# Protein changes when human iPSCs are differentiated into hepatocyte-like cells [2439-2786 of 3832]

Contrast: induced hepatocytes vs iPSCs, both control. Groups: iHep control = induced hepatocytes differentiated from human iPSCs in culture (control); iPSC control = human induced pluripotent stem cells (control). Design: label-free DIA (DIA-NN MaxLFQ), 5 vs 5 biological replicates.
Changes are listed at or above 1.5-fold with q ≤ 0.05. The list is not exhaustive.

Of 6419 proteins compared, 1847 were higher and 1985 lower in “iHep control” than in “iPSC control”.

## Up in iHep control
AN1-type zinc finger protein 2B (ZFAND2B): 2.2×, 5/5 agree; 2-hydroxyacyl-CoA lyase 2 (ILVBL): 2.2×, 5/5 agree; Neutral cholesterol ester hydrolase 1 (NCEH1): 2.2×, 5/5 agree; Transmembrane protein 87B (TMEM87B): 2.2×, 5/5 agree; Ephrin-B2 (EFNB2): 2.2×, 5/5 agree; E3 ubiquitin-protein ligase RNF213 (RNF213): 2.2×, 5/5 agree; Sorting nexin-30 (SNX30): 2.2×, 5/5 agree; Vesicle transport protein USE1 (USE1): 2.2×, 5/5 agree.
STE20-related kinase adapter protein beta (STRADB): 2.2×, 5/5 agree; Regulator of microtubule dynamics protein 3 (RMDN3): 2.2×, 5/5 agree; Coiled-coil domain-containing protein 22 (CCDC22): 2.2×, 5/5 agree; Non-selective voltage-gated ion channel VDAC1 (VDAC1): 2.2×, 5/5 agree; Clusterin (CLU): 2.2×, 5/5 agree; Aminopeptidase B (RNPEP): 2.2×, 5/5 agree; Epimerase family protein SDR39U1 (SDR39U1): 2.2×, 5/5 agree; Mitochondrial proton/calcium exchanger protein (LETM1): 2.2×, 5/5 agree.
Mitochondrial fission regulator 1-like (MTFR1L): 2.2×, 5/5 agree; Leucine-rich repeat flightless-interacting protein 2 (LRRFIP2): 2.2×, 5/5 agree; Receptor-type tyrosine-protein phosphatase eta (PTPRJ): 2.2×, 5/5 agree; Moesin (MSN): 2.2×, 5/5 agree; Endonuclease G, mitochondrial (ENDOG): 2.2×, 5/5 agree; Ras-related protein Rap-2c (RAP2C): 2.2×, 5/5 agree; Serine/threonine-protein kinase WNK3 (WNK3): 2.2×, 5/5 agree; Frizzled-6 (FZD6): 2.2×, 5/5 agree.
C-Jun-amino-terminal kinase-interacting protein 4 (SPAG9): 2.2×, 5/5 agree; Serine/threonine-protein kinase RIO3 (RIOK3): 2.2×, 4/4 agree; Small nuclear ribonucleoprotein E (SNRPE): 2.2×, 5/5 agree; Carnitine O-palmitoyltransferase 2, mitochondrial (CPT2): 2.2×, 5/5 agree; Guanine nucleotide-binding protein subunit beta-4 (GNB4): 2.1×, 5/5 agree; Catenin alpha-2 (CTNNA2): 2.1×, 5/5 agree; Solute carrier family 12 member 4 (SLC12A4): 2.1×, 5/5 agree; Protein angel homolog 1 (ANGEL1): 2.1×, 5/5 agree.
Coatomer subunit epsilon (COPE): 2.1×, 5/5 agree; Trafficking protein particle complex subunit 10 (TRAPPC10): 2.1×, 5/5 agree; WD repeat-containing protein 91 (WDR91): 2.1×, 5/5 agree; InaD-like protein (PATJ): 2.1×, 5/5 agree; Protein phosphatase 1 regulatory subunit 12C (PPP1R12C): 2.1×, 5/5 agree; Protein PET100 homolog, mitochondrial (PET100): 2.1×, 4/4 agree; Protein YIF1B (YIF1B): 2.1×, 5/5 agree; D-2-hydroxyglutarate dehydrogenase, mitochondrial (D2HGDH): 2.1×, 5/5 agree.
D-glutamate cyclase, mitochondrial (DGLUCY): 2.1×, 5/5 agree; Anoctamin-10 (ANO10): 2.1×, 5/5 agree; Prolyl 3-hydroxylase 2 (P3H2): 2.1×, 5/5 agree; Flavin reductase (NADPH) (BLVRB): 2.1×, 5/5 agree; Microsomal glutathione S-transferase 1 (MGST1): 2.1×, 5/5 agree; Ketimine reductase mu-crystallin (CRYM): 2.1×, 5/5 agree; WAS protein family homolog 6 (WASH6P): 2.1×, 5/5 agree; Ras-related protein Rab-33B (RAB33B): 2.1×, 5/5 agree.
PDZ and LIM domain protein 7 (PDLIM7): 2.1×, 5/5 agree; Centrosomal protein of 170 kDa protein B (CEP170B): 2.1×, 5/5 agree; Deoxycytidylate deaminase (DCTD): 2.1×, 5/5 agree; Rho-related GTP-binding protein RhoB (RHOB): 2.1×, 5/5 agree; TRPM8 channel-associated factor 1 (TCAF1): 2.1×, 5/5 agree; Peroxiredoxin-1 (PRDX1): 2.1×, 5/5 agree; Myosin light polypeptide 6 (MYL6): 2.1×, 5/5 agree; Methylsterol monooxygenase 1 (MSMO1): 2.1×, 5/5 agree.
High mobility group nucleosome-binding domain-containing protein 4 (HMGN4): 2.1×, 5/5 agree; Transmembrane emp24 domain-containing protein 5 (TMED5): 2.1×, 5/5 agree; Far upstream element-binding protein 3 (FUBP3): 2.1×, 5/5 agree; Actin-related protein 2/3 complex subunit 1B (ARPC1B): 2.1×, 5/5 agree; Dedicator of cytokinesis protein 4 (DOCK4): 2.1×, 5/5 agree; RelA-associated inhibitor (PPP1R13L): 2.1×, 5/5 agree; Tumor necrosis factor receptor superfamily member 10B (TNFRSF10B): 2.1×, 5/5 agree; Pyruvate dehydrogenase protein X component, mitochondrial (PDHX): 2.1×, 5/5 agree.
5'-AMP-activated protein kinase catalytic subunit alpha-1 (PRKAA1): 2.1×, 5/5 agree; Low-density lipoprotein receptor-related protein 2 (LRP2): 2.1×, 5/5 agree; Optic atrophy 3 protein (OPA3): 2.1×, 4/4 agree; Coatomer subunit zeta-1 (COPZ1): 2.1×, 5/5 agree; Cholinephosphotransferase 1 (CHPT1): 2.1×, 5/5 agree; Lon protease homolog 2, peroxisomal (LONP2): 2.1×, 5/5 agree; Zinc finger protein 592 (ZNF592): 2.1×, 5/5 agree; Deaminated glutathione amidase (NIT1): 2.1×, 5/5 agree.
Actin-related protein 2/3 complex subunit 5 (ARPC5): 2.1×, 5/5 agree; Pre-B-cell leukemia transcription factor-interacting protein 1 (PBXIP1): 2.1×, 5/5 agree; Melanoma-associated antigen D1 (MAGED1): 2.1×, 5/5 agree; E3 ubiquitin-protein ligase rififylin (RFFL): 2.1×, 5/5 agree; UDP-glucuronosyltransferase 3A2 (UGT3A2): 2.1×, 5/5 agree; Myomegalin (PDE4DIP): 2.1×, 5/5 agree; Lysophospholipase-like protein 1 (LYPLAL1): 2.1×, 5/5 agree; Annexin A11 (ANXA11): 2.1×, 5/5 agree.
All-trans-retinol 13,14-reductase (RETSAT): 2.1×, 5/5 agree; Lipopolysaccharide-responsive and beige-like anchor protein (LRBA): 2.1×, 5/5 agree; 2-oxoisovalerate dehydrogenase subunit alpha, mitochondrial (BCKDHA): 2.1×, 5/5 agree; LIM domain only protein 7 (LMO7): 2.1×, 5/5 agree; Beta-enolase (ENO3): 2.1×, 5/5 agree; Homocysteine-responsive endoplasmic reticulum-resident ubiquitin-like domain member 2 protein (HERPUD2): 2.1×, 5/5 agree; Membrane cofactor protein (CD46): 2.1×, 5/5 agree; PRA1 family protein 3 (ARL6IP5): 2.1×, 5/5 agree.
Coronin-1B (CORO1B): 2.1×, 5/5 agree; Mast/stem cell growth factor receptor Kit (KIT): 2.1×, 5/5 agree; MICOS complex subunit MIC13 (MICOS13): 2.1×, 5/5 agree; Target of Myb1 membrane trafficking protein (TOM1): 2.1×, 5/5 agree; Lysophospholipase D GDPD1 (GDPD1): 2.1×, 4/4 agree; UPF0598 protein C8orf82 (C8orf82): 2.1×, 5/5 agree; Dystroglycan 1 (DAG1): 2.1×, 5/5 agree; Methylated-DNA--protein-cysteine methyltransferase (MGMT): 2.1×, 5/5 agree.
Dehydrogenase/reductase SDR family member 7B (DHRS7B): 2.1×, 5/5 agree; Methylcrotonoyl-CoA carboxylase subunit alpha, mitochondrial (MCCC1): 2.1×, 5/5 agree; KN motif and ankyrin repeat domain-containing protein 1 (KANK1): 2×, 5/5 agree; Bis(monoacylglycero)phosphate synthase CLN5 (CLN5): 2×, 5/5 agree; Ras-related protein Rab-43 (RAB43): 2×, 5/5 agree; Epidermal growth factor receptor substrate 15 (EPS15): 2×, 5/5 agree; Phosphatidylcholine:ceramide cholinephosphotransferase 1 (SGMS1): 2×, 5/5 agree; RING finger and SPRY domain-containing protein 1 (RSPRY1): 2×, 5/5 agree.
UBX domain-containing protein 4 (UBXN4): 2×, 5/5 agree; Desmoplakin (DSP): 2×, 5/5 agree; Polyribonucleotide nucleotidyltransferase 1, mitochondrial (PNPT1): 2×, 5/5 agree; Mitochondrial carrier homolog 1 (MTCH1): 2×, 5/5 agree; Unconventional myosin-Id (MYO1D): 2×, 5/5 agree; Serine/arginine-rich splicing factor 4 (SRSF4): 2×, 5/5 agree; Zinc finger protein 346 (ZNF346): 2×, 5/5 agree; Eukaryotic initiation factor 4A-II (EIF4A2): 2×, 5/5 agree.
Solute carrier family 53 member 1 (XPR1): 2×, 5/5 agree; Rho GTPase-activating protein 5 (ARHGAP5): 2×, 5/5 agree; Laminin subunit alpha-5 (LAMA5): 2×, 5/5 agree; Translation initiation factor IF-3, mitochondrial (MTIF3): 2×, 5/5 agree; Protein Aster-B (GRAMD1B): 2×, 5/5 agree; Tsukushi (TSKU): 2×, 5/5 agree; Rho family-interacting cell polarization regulator 2 (RIPOR2): 2×, 5/5 agree; Zinc finger protein-like 1 (ZFPL1): 2×, 5/5 agree.
Long-chain fatty acid transport protein 3 (SLC27A3): 2×, 5/5 agree; Vesicle transport protein GOT1B (GOLT1B): 2×, 5/5 agree; RNA-binding protein Musashi homolog 1 (MSI1): 2×, 5/5 agree; Serine/threonine-protein kinase 3 (STK3): 2×, 5/5 agree; Protein CDV3 homolog (CDV3): 2×, 5/5 agree; Signal-induced proliferation-associated 1-like protein 3 (SIPA1L3): 2×, 5/5 agree; Keratinocyte-associated transmembrane protein 2 (KCT2): 2×, 5/5 agree; Prostatic acid phosphatase (ACP3): 2×, 5/5 agree.
Ras GTPase-activating protein 2 (RASA2): 2×, 5/5 agree; 2-iminobutanoate/2-iminopropanoate deaminase (RIDA): 2×, 5/5 agree; Cation-independent mannose-6-phosphate receptor (IGF2R): 2×, 5/5 agree; Sorting nexin-3 (SNX3): 2×, 5/5 agree; Tetraspanin-9 (TSPAN9): 2×, 5/5 agree; E3 ubiquitin-protein ligase NEDD4-like (NEDD4L): 2×, 5/5 agree; Calponin-3 (CNN3): 2×, 5/5 agree; Serine/threonine-protein kinase LMTK2 (LMTK2): 2×, 5/5 agree.
Tyrosine-protein kinase JAK1 (JAK1): 2×, 5/5 agree; Apoptosis regulator BAX (BAX): 2×, 5/5 agree; AarF domain-containing protein kinase 1 (ADCK1): 2×, 5/5 agree; RUN and FYVE domain-containing protein 1 (RUFY1): 2×, 5/5 agree; Beta-mannosidase (MANBA): 2×, 5/5 agree; Autotaxin (ENPP2): 2×, 5/5 agree; Cdc42-interacting protein 4 (TRIP10): 2×, 5/5 agree; FERM, ARHGEF and pleckstrin domain-containing protein 2 (FARP2): 2×, 5/5 agree.
Mitogen-activated protein kinase 3 (MAPK3): 2×, 5/5 agree; Glycerol-3-phosphate acyltransferase 3 (GPAT3): 2×, 5/5 agree; Zinc transporter SLC39A7 (SLC39A7): 2×, 5/5 agree; Ras-related protein Rab-6A (RAB6A): 2×, 5/5 agree; Glutathione S-transferase Mu 2 (GSTM2): 2×, 5/5 agree; Vacuolar protein sorting-associated protein 33B (VPS33B): 2×, 5/5 agree; Probable glutathione peroxidase 8 (GPX8): 2×, 5/5 agree; TBC1 domain family member 22A (TBC1D22A): 2×, 5/5 agree.
Protein adenylyltransferase SelO, mitochondrial (SELENOO): 2×, 5/5 agree; Soluble lamin-associated protein of 75 kDa (FAM169A): 2×, 5/5 agree; Peroxisomal membrane protein PEX14 (PEX14): 2×, 5/5 agree; Membrane protein BRI3 (BRI3): 2×, 3/3 agree; Coatomer subunit beta (COPB1): 2×, 5/5 agree; Glyoxylate reductase/hydroxypyruvate reductase (GRHPR): 2×, 5/5 agree; Arylsulfatase K (ARSK): 2×, 5/5 agree; Protein TFG (TFG): 2×, 5/5 agree.
Procollagen-lysine,2-oxoglutarate 5-dioxygenase 2 (PLOD2): 2×, 5/5 agree; Dystrobrevin beta (DTNB): 2×, 5/5 agree; Mitochondrial 2-oxoglutarate/malate carrier protein (SLC25A11): 2×, 5/5 agree; Ezrin (EZR): 2×, 5/5 agree; Transaldolase (TALDO1): 2×, 5/5 agree; Syntaxin-17 (STX17): 2×, 5/5 agree; Cytoplasmic protein NCK2 (NCK2): 2×, 5/5 agree; Taperin (TPRN): 2×, 5/5 agree.
MICOS complex subunit MIC25 (CHCHD6): 2×, 5/5 agree; Endoplasmic reticulum mannosyl-oligosaccharide 1,2-alpha-mannosidase (MAN1B1): 1.9×, 5/5 agree; Gasdermin-E (GSDME): 1.9×, 5/5 agree; Zinc transporter 7 (SLC30A7): 1.9×, 5/5 agree; Guanine nucleotide-binding protein G(I)/G(S)/G(O) subunit gamma-12 (GNG12): 1.9×, 5/5 agree; Golgin subfamily A member 4 (GOLGA4): 1.9×, 5/5 agree.

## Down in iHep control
Activating molecule in BECN1-regulated autophagy protein 1 (AMBRA1): 2×, 4/4 agree; TBC1 domain family member 22B (TBC1D22B): 2×, 5/5 agree; Vertnin (VRTN): 2×, 2/2 agree; Eukaryotic peptide chain release factor subunit 1 (ETF1): 2×, 5/5 agree; HAUS augmin-like complex subunit 7 (HAUS7): 2×, 2/2 agree; Squalene monooxygenase (SQLE): 2×, 5/5 agree; m7GpppX diphosphatase (DCPS): 2×, 5/5 agree; Spermatid perinuclear RNA-binding protein (STRBP): 2×, 5/5 agree; DNA-directed RNA polymerase II subunit RPB1 (POLR2A): 2×, 5/5 agree.
Ribonuclease P protein subunit p20 (POP7): 2×, 4/4 agree; Zinc finger protein 552 (ZNF552): 2×, 4/4 agree; Breast cancer anti-estrogen resistance protein 1 (BCAR1): 2×, 5/5 agree; Drebrin (DBN1): 2×, 5/5 agree; Rho GTPase-activating protein 39 (ARHGAP39): 2×, 2/2 agree; Glucose-6-phosphate isomerase (GPI): 2×, 5/5 agree; Ubiquitin carboxyl-terminal hydrolase 11 (USP11): 2×, 5/5 agree; Zinc finger protein AEBP2 (AEBP2): 2×, 2/2 agree; Probable ATP-dependent RNA helicase DDX56 (DDX56): 2×, 5/5 agree.
SWI/SNF-related matrix-associated actin-dependent regulator of chromatin subfamily B member 1 (SMARCB1): 2×, 5/5 agree; Magnesium transporter MRS2 homolog, mitochondrial (MRS2): 2×, 5/5 agree; Mitogen-activated protein kinase kinase kinase kinase 3 (MAP4K3): 2×, 4/4 agree; Cip1-interacting zinc finger protein (CIZ1): 2×, 5/5 agree; ATP-dependent RNA helicase DDX24 (DDX24): 2×, 5/5 agree; Pancreatic progenitor cell differentiation and proliferation factor (PPDPF): 2×, 5/5 agree; Acidic fibroblast growth factor intracellular-binding protein (FIBP): 2×, 5/5 agree; Sentrin-specific protease 2 (SENP2): 2×, 4/4 agree; ATP-binding cassette sub-family E member 1 (ABCE1): 2×, 5/5 agree.
U3 small nucleolar RNA-associated protein 25 homolog (UTP25): 2×, 5/5 agree; Heat shock protein HSP 90-alpha (HSP90AA1): 2×, 5/5 agree; Inhibitor of growth protein 1 (ING1): 2×, 5/5 agree; Small ribosomal subunit protein eS8 (RPS8): 2×, 5/5 agree; Mediator of RNA polymerase II transcription subunit 16 (MED16): 2×, 5/5 agree; Retinoic acid receptor RXR-beta (RXRB): 2×, 5/5 agree; GDNF-inducible zinc finger protein 1 (GZF1): 2×, 4/4 agree; Protein PBDC1 (PBDC1): 2×, 5/5 agree; D-3-phosphoglycerate dehydrogenase (PHGDH): 2×, 5/5 agree.
Zinc finger protein 768 (ZNF768): 2×, 5/5 agree; LIM domain kinase 1 (LIMK1): 2×, 5/5 agree; mRNA-capping enzyme (RNGTT): 2×, 5/5 agree; DNA topoisomerase 3-alpha (TOP3A): 2×, 5/5 agree; SWI/SNF-related matrix-associated actin-dependent regulator of chromatin subfamily A member 4 (SMARCA4): 2×, 5/5 agree; Hexokinase-1 (HK1): 2×, 5/5 agree; Upstream stimulatory factor 2 (USF2): 2×, 5/5 agree; Cohesin subunit SA-2 (STAG2): 2×, 5/5 agree; Zinc finger protein 432 (ZNF432): 2×, 5/5 agree.
Glutamyl-tRNA(Gln) amidotransferase subunit C, mitochondrial (GATC): 2×, 4/4 agree; Deoxyhypusine synthase (DHPS): 2×, 3/3 agree; Centromere protein F (CENPF): 2×, 2/2 agree; tRNA (adenine(58)-N(1))-methyltransferase, mitochondrial (TRMT61B): 2×, 5/5 agree; Probable RNA-binding protein EIF1AD (EIF1AD): 2×, 5/5 agree; Peptidyl-prolyl cis-trans isomerase NIMA-interacting 4 (PIN4): 2×, 5/5 agree; SWI/SNF-related matrix-associated actin-dependent regulator of chromatin subfamily E member 1 (SMARCE1): 2×, 5/5 agree; dCTP pyrophosphatase 1 (DCTPP1): 2×, 5/5 agree; 5'-nucleotidase domain-containing protein 2 (NT5DC2): 2×, 5/5 agree.
Insulin-like growth factor 1 receptor (IGF1R): 2×, 5/5 agree; Small ribosomal subunit protein eS27 (RPS27): 2×, 5/5 agree; tRNA-dihydrouridine(20) synthase [NAD(P)+]-like (DUS2): 2×, 5/5 agree; Transmembrane protein 131-like (TMEM131L): 2×, 5/5 agree; 28S rRNA (cytosine-C(5))-methyltransferase (NSUN5): 2×, 5/5 agree; RB-associated KRAB zinc finger protein (RBAK): 1.9×, 4/4 agree; Exosome complex component 10 (EXOSC10): 1.9×, 5/5 agree; Alpha/beta hydrolase domain-containing protein 17B (ABHD17B): 1.9×, 5/5 agree; BUB3-interacting and GLEBS motif-containing protein ZNF207 (ZNF207): 1.9×, 5/5 agree.
Eukaryotic translation initiation factor 3 subunit D (EIF3D): 1.9×, 5/5 agree; CTP synthase 1 (CTPS1): 1.9×, 5/5 agree; BolA-like protein 2 (BOLA2): 1.9×, 5/5 agree; Nuclear pore complex protein Nup155 (NUP155): 1.9×, 5/5 agree; Very low-density lipoprotein receptor (VLDLR): 1.9×, 5/5 agree; DNA-directed RNA polymerases I, II, and III subunit RPABC5 (POLR2L): 1.9×, 5/5 agree; Podocalyxin (PODXL): 1.9×, 5/5 agree; DDB1- and CUL4-associated factor 1 (DCAF1): 1.9×, 5/5 agree; Activator of 90 kDa heat shock protein ATPase homolog 1 (AHSA1): 1.9×, 5/5 agree.
Claudin-6 (CLDN6): 1.9×, 5/5 agree; DNA-directed RNA polymerase II subunit RPB7 (POLR2G): 1.9×, 2/2 agree; 1-phosphatidylinositol 4,5-bisphosphate phosphodiesterase gamma-1 (PLCG1): 1.9×, 5/5 agree; Zinc finger protein 106 (ZNF106): 1.9×, 5/5 agree; Importin subunit beta-1 (KPNB1): 1.9×, 5/5 agree; Laminin subunit gamma-2 (LAMC2): 1.9×, 4/4 agree; Protein CASC3 (CASC3): 1.9×, 2/2 agree; Forkhead box protein N3 (FOXN3): 1.9×, 4/4 agree; Rho guanine nucleotide exchange factor 10 (ARHGEF10): 1.9×, 5/5 agree.
Actin filament-associated protein 1 (AFAP1): 1.9×, 3/3 agree; Casein kinase II subunit alpha' (CSNK2A2): 1.9×, 5/5 agree; CWF19-like protein 1 (CWF19L1): 1.9×, 5/5 agree; Small ribosomal subunit protein eS25 (RPS25): 1.9×, 5/5 agree; Desmoglein-2 (DSG2): 1.9×, 5/5 agree; Protein-S-isoprenylcysteine O-methyltransferase (ICMT): 1.9×, 5/5 agree; Isoleucine--tRNA ligase, cytoplasmic (IARS1): 1.9×, 5/5 agree; E3 ubiquitin-protein ligase CBL (CBL): 1.9×, 3/3 agree; Interferon regulatory factor 2-binding protein 1 (IRF2BP1): 1.9×, 4/4 agree.
Ribonucleases P/MRP protein subunit POP1 (POP1): 1.9×, 5/5 agree; T-complex protein 1 subunit theta (CCT8): 1.9×, 5/5 agree; Transcription initiation factor TFIID subunit 7 (TAF7): 1.9×, 5/5 agree; Autophagy-related protein 13 (ATG13): 1.9×, 4/4 agree; Large ribosomal subunit protein eL18 (RPL18): 1.9×, 5/5 agree; Protein ARV1 (ARV1): 1.9×, 5/5 agree; Transmembrane protein with metallophosphoesterase domain (TMPPE): 1.9×, 5/5 agree; Lysine-specific demethylase 5C (KDM5C): 1.9×, 5/5 agree; Zinc finger protein 691 (ZNF691): 1.9×, 5/5 agree.
Geranylgeranyl transferase type-2 subunit beta (RABGGTB): 1.9×, 5/5 agree; La-related protein 1 (LARP1): 1.9×, 5/5 agree; TNF receptor-associated factor 2 (TRAF2): 1.9×, 5/5 agree; Transcription factor BTF3 homolog 4 (BTF3L4): 1.9×, 5/5 agree; Dermatan-sulfate epimerase (DSE): 1.9×, 3/3 agree; Nucleoporin NUP188 (NUP188): 1.9×, 5/5 agree; Kelch domain-containing protein 4 (KLHDC4): 1.9×, 2/2 agree; Translin (TSN): 1.9×, 5/5 agree; G-rich sequence factor 1 (GRSF1): 1.9×, 5/5 agree.
Exosome complex component RRP41 (EXOSC4): 1.9×, 5/5 agree; 1-acyl-sn-glycerol-3-phosphate acyltransferase epsilon (AGPAT5): 1.9×, 5/5 agree; ATP-dependent RNA helicase DDX51 (DDX51): 1.9×, 5/5 agree; General transcription factor IIF subunit 2 (GTF2F2): 1.9×, 5/5 agree; Heterogeneous nuclear ribonucleoprotein M (HNRNPM): 1.9×, 5/5 agree; Thymidylate kinase (DTYMK): 1.9×, 5/5 agree; Platelet-activating factor acetylhydrolase IB subunit alpha1 (PAFAH1B3): 1.9×, 5/5 agree; Glutamyl-tRNA(Gln) amidotransferase subunit A, mitochondrial (QRSL1): 1.9×, 5/5 agree; Protein FAM118B (FAM118B): 1.9×, 2/2 agree.
Phosphatase and actin regulator 4 (PHACTR4): 1.9×, 5/5 agree; Obg-like ATPase 1 (OLA1): 1.9×, 5/5 agree; Transcription initiation factor TFIID subunit 9 (TAF9): 1.9×, 2/2 agree; Eukaryotic translation initiation factor 3 subunit E (EIF3E): 1.9×, 5/5 agree; Protein PRRC2C (PRRC2C): 1.9×, 5/5 agree; Cullin-1 (CUL1): 1.9×, 5/5 agree; Multifunctional methyltransferase subunit TRM112-like protein (TRMT112): 1.9×, 5/5 agree; Histone H1.3 (H1-3): 1.9×, 5/5 agree; Serine/threonine-protein phosphatase 2A 56 kDa regulatory subunit gamma isoform (PPP2R5C): 1.9×, 4/4 agree.
Speckle targeted PIP5K1A-regulated poly(A) polymerase (TUT1): 1.9×, 3/3 agree; Alpha-internexin (INA): 1.9×, 5/5 agree; Elongator complex protein 2 (ELP2): 1.9×, 5/5 agree; Selenoprotein N (SELENON): 1.9×, 2/2 agree; EKC/KEOPS complex subunit LAGE3 (LAGE3): 1.9×, 5/5 agree; Exportin-4 (XPO4): 1.9×, 5/5 agree; Phosphatidylinositol N-acetylglucosaminyltransferase subunit Q (PIGQ): 1.9×, 5/5 agree; Cell division cycle protein 16 homolog (CDC16): 1.9×, 5/5 agree; Sphingomyelin phosphodiesterase 4 (SMPD4): 1.9×, 5/5 agree.
Caspase-3 (CASP3): 1.9×, 5/5 agree; RNA polymerase-associated protein LEO1 (LEO1): 1.8×, 5/5 agree; Tubulin-specific chaperone E (TBCE): 1.8×, 5/5 agree; Large neutral amino acids transporter small subunit 2 (SLC7A8): 1.8×, 2/2 agree; Syntenin-1 (SDCBP): 1.8×, 5/5 agree; Mothers against decapentaplegic homolog 2 (SMAD2): 1.8×, 5/5 agree; Transcription and mRNA export factor ENY2 (ENY2): 1.8×, 5/5 agree; SAP30-binding protein (SAP30BP): 1.8×, 5/5 agree; Importin-11 (IPO11): 1.8×, 2/2 agree.
Ribosomal oxygenase 1 (RIOX1): 1.8×, 5/5 agree; E3 ubiquitin-protein ligase Hakai (CBLL1): 1.8×, 5/5 agree; Large ribosomal subunit protein eL20 (RPL18A): 1.8×, 5/5 agree; Large ribosomal subunit protein eL42 (RPL36A): 1.8×, 5/5 agree; Ephrin type-B receptor 4 (EPHB4): 1.8×, 5/5 agree; Rho guanine nucleotide exchange factor 5 (ARHGEF5): 1.8×, 5/5 agree; Nardilysin (NRDC): 1.8×, 5/5 agree; DNA topoisomerase 2-binding protein 1 (TOPBP1): 1.8×, 5/5 agree; Splicing regulator SDE2 (SDE2): 1.8×, 5/5 agree.
PHD finger protein 3 (PHF3): 1.8×, 5/5 agree; Zinc finger MYM-type protein 3 (ZMYM3): 1.8×, 4/5 agree; Putative ribosomal protein eS10-like (RPS10P5): 1.8×, 5/5 agree; Activity-dependent neuroprotector homeobox protein (ADNP): 1.8×, 5/5 agree; Mediator of DNA damage checkpoint protein 1 (MDC1): 1.8×, 5/5 agree; Roundabout homolog 1 (ROBO1): 1.8×, 5/5 agree; Serine/threonine-protein phosphatase 5 (PPP5C): 1.8×, 5/5 agree; Myelin expression factor 2 (MYEF2): 1.8×, 5/5 agree; Zinc finger protein 512 (ZNF512): 1.8×, 4/4 agree.
N-acetylgalactosaminyltransferase 7 (GALNT7): 1.8×, 5/5 agree; Protein SGT1 homolog (SUGT1): 1.8×, 5/5 agree; tRNA methyltransferase 10 homolog C (TRMT10C): 1.8×, 5/5 agree; mRNA cap guanine-N(7) methyltransferase (RNMT): 1.8×, 5/5 agree; Zinc finger protein 624 (ZNF624): 1.8×, 4/4 agree; Survival motor neuron protein (SMN1): 1.8×, 5/5 agree; Progestin and adipoQ receptor family member 3 (PAQR3): 1.8×, 3/3 agree; Deoxyribonuclease TATDN1 (TATDN1): 1.8×, 5/5 agree; Nuclear ubiquitous casein and cyclin-dependent kinase substrate 1 (NUCKS1): 1.8×, 5/5 agree.
Pogo transposable element with ZNF domain (POGZ): 1.8×, 5/5 agree; Ribosomal RNA-processing protein 7 homolog A (RRP7A): 1.8×, 5/5 agree; Paralemmin-3 (PALM3): 1.8×, 5/5 agree.